# Golgi phosphoprotein 3 (golph3b), Danio rerio

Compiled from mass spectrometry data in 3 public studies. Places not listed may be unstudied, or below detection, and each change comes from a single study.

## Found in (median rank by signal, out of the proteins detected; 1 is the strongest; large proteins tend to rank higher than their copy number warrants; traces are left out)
* liver	no. 2700 of 5200 (1 study)
* embryo	no. 2500 of 3800 (1 study)
* PAC2 cells	no. 3800 of 6400 (1 study)